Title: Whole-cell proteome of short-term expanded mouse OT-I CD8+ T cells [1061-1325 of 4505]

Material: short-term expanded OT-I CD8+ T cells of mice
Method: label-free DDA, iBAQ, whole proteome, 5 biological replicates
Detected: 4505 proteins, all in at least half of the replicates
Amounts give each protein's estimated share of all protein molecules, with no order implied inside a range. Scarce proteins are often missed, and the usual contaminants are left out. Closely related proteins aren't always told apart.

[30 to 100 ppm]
gene	accession
Aars1	Q8BGQ7
Abi1	B7ZCU2
Acads	Q07417
Acat2	Q8CAY6
Add3	Q9QYB5
Aifm1	Q9Z0X1
Aimp2	Q8R010
Aldh2	P47738
Ap2a1	P17426
Ap2b1	Q9DBG3
Ap2s1	P62743
Apex1	P28352
Apobec3	Q99J72
Apoo	Q9DCZ4
Arhgap1	Q5FWK3
Armc10	Q9D0L7
Arpc5l	Q9D898
Asf1b	Q9DAP7
Ate1	Q9Z2A5
Atl3	Q91YH5
Atp2a2	O55143
Atp6v1a	P50516
Atp6v1b2	P62814
Atp6v1e1	P50518
Atxn2l	Q7TQH0
Aurkb	O70126
Bacc1	Q9DCT6
Baz1b	Q9Z277
Bcap29	Q61334
Bcas2	Q9D287
Blvra	Q9CY64
Bola3	Q8CEI1
Cab39	Q06138
Cand1	Q6ZQ38
Capn1	O35350
Cbr1	P48758
Ccdc12	Q8R344
Ccdc124	Q9D8X2
Cd3d	P04235
Cd5	P13379
Cdc5l	Q6A068
Cdca8	Q8BHX3
Cdk2	P97377
Cherp	Q8CGZ0
Cnp	P16330
Cnpy2	Q9QXT0
Coa3	Q9D2R6
Copb1	Q9JIF7
Copg1	Q9QZE5
Cops2	P61202
Cops7a	Q9CZ04
Coro7	Q9D2V7
Cpne1	Q8C166
Cpne3	Q8BT60
Ctnnbl1	Q9CWL8
Ctss	O70370
Cyb5r3	Q9DCN2
Ddb1	Q3U1J4
Ddx18	Q8K363
Ddx47	Q9CWX9
Def6	Q8C2K1
Dlat	Q8BMF4
Dlst	Q9D2G2
Dnajb1	Q9QYJ3
Dnajc2	P54103
Dnajc3	Q91YW3
Dpp3	Q99KK7
Drg1	P32233
Drg2	Q9QXB9
Dtymk	P97930
Echs1	Q8BH95
Eci1	P42125
Ehd3	Q9QXY6
Eif2b4	Q61749
Eif4e	P63073
Eif4g1	Q6NZJ6
Eif4g2	Q62448
Eif5	P59325
Emc7	Q9EP72
Erap1	Q9EQH2
Erp44	Q9D1Q6
Exosc6	Q8BTW3
Fam98b	Q80VD1
Fip1l1	Q9D824
G3bp2	P97379
Gar1	Q9CY66
Gatad2b	Q8VHR5
Gbp7	Q91Z40
Gltp	Q9JL62
Gm12250	Q0GUM3
Gmfb	Q9CQI3
Grhpr	Q91Z53
Gtf2f1	Q3THK3
Gtf2f2	Q8R0A0
Gtf2i	Q9ESZ8
Gtpbp1	O08582
Gtpbp4	Q99ME9
Gvin1	Q80SU7
Hadh	Q61425
Hcfc1	Q61191
Hexb	P20060
Hibadh	Q99L13
Hmox2	O70252
Hnrnpll	Q921F4
Hspa14	Q99M31
Iars1	Q8BU30
Idh2	P54071
Idi1	P58044
Ikzf3	O08900
Ilf3	Q9Z1X4
Ilk	O55222
Imp3	Q921Y2
Imp4	Q8VHZ7
Impa2	Q91UZ5
Ints7	Q7TQK1
Jpt2	Q6PGH2
Lamtor1	Q9CQ22
Lman2	Q9DBH5
Lmnb2	P21619
Lnpep	Q8C129
Lrpprc	Q6PB66
Lsm5	P62322
Lsm7	Q9CQQ8
Lypla2	Q9WTL7
Lzic	Q8K3C3
Map4	P27546
Mat2b	Q99LB6
Mbd2	Q9Z2E1
Micos13	Q8R404
Mlec	Q6ZQI3
Mob1a/Mob1b	Q921Y0
Mogs	Q80UM7
Mri1	Q9CQT1
Mrpl15	Q9CPR5
Mrpl28	Q9D1B9
Mrpl41	Q9CQN7
Mrps23	Q8VE22
Mrps34	Q9JIK9
Msh2	P43247
mt-Cytb	Q3V2T7
mt-Nd4	Q9ME04
Mtch2	Q791V5
Mtdh	Q80WJ7
Mthfd2	P18155
Naa15	Q80UM3
Ncapd2	Q8K2Z4
Ncaph	Q8C156
Ncbp2	Q9CQ49
Ndufa2	Q9CQ75
Ndufb1	P0DN34
Ndufb5	Q9CQH3
Ndufs1	Q91VD9
Ndufs5	Q99LY9
Ndufs6	P52503
Ndufs7	Q9DC70
Ndufv1	Q91YT0
Nfkb1	P25799
Nmt1	O70310
Nub1	P54729
Nup50	Q9JIH2
Nup62	Q63850
Nup93	Q8BJ71
Nxf1	Q99JX7
Ociad1	Q9CRD0
Ogt	Q8CGY8
Otub1	Q7TQI3
Pafah1b3	Q61205
Pcmt1	P23506
Pin1	Q9QUR7
Pitpna	P53810
Plrg1	Q922V4
Pnn	O35691
Pold2	O35654
Pole3	Q9JKP7
Polr2e	Q80UW8
Ppig	A2AR02
Ppp1r11	Q8K1L5
Pqbp1	Q91VJ5
Prdx3	P20108
Prep	Q9QUR6
Prps1	Q9D7G0
Psmd5	Q8BJY1
Psmf1	Q8BHL8
Ptpa	P58389
Ptpn1	P35821
Pygb	Q8CI94
Q6PIU9	Q6PIU9
Rab1a	P62821
Rab21	P35282
Rab27a	Q9ERI2
Rangap1	P46061
Rasal3	Q8C2K5
Rasgrp2	Q9QUG9
Rbm17	Q8JZX4
Rbm25	B2RY56
Rbm38/Rbm24	Q62176
Rbx1	P62878
Rcsd1	Q3UZA1
Rdx	P26043
Rfc3	Q8R323
Rfc5	Q9D0F6
Ripk3	Q9QZL0
Rnf2	Q9CQJ4
Rnmt	Q9D0L8
Rps19bp1	Q8C6B9
Rps6ka3	P18654
Rras2	P62071
Rrs1	Q9CYH6
Rsu1	Q01730
S100a4	P07091
Safb	D3YXK2
Sart1	Q9Z315
Satb1	Q60611
Sec61a1/Sec61a2	P61620
Sf3a2	Q62203
Sh3bp1	P55194
Slc25a11	Q9CR62
Smap2	Q7TN29
Smarca4	Q3TKT4
Smarce1	O54941
Smchd1	Q6P5D8
Smu1	Q3UKJ7
Snrnp200	Q6P4T2
Snx12	O70493
Sod2	P09671
Spr	Q64105
Srp19	Q9D7A6
Srp72	F8VQC1
Srrm2	Q8BTI8
Srsf9	Q9D0B0
Ssu72	Q9CY97
Stat4	P42228
Stat5a	P42230
Sucla2	Q9Z2I9
Supt5h	O55201
Surf4	Q64310
Tars1	Q9D0R2
Tcerg1	Q8CGF7
Tial1	P70318
Timm50	Q9D880
Tmco1	Q921L3
Tmem109	Q3UBX0
Tmem14c	Q9CQN6
Tomm20	Q9DCC8
Tomm40	Q9QYA2
Tomm70	Q9CZW5
Top2b	Q64511
Tpp2	Q64514
Trir	Q9D735
Tsfm	Q9CZR8
Tsn	Q62348
Txndc17	Q9CQM5
Txnrd1	Q9JMH6
U2surp	Q6NV83
Uba2	Q9Z1F9
Ubl4a	P21126
Ubqln2	Q9QZM0
Ufc1	Q9CR09
Uhrf1	Q8VDF2
Vamp3/Vamp2	P63024
Vps4b	P46467
Wdr12	Q9JJA4
Xrcc6	P23475
Yars1	Q91WQ3
Zbp1	Q9QY24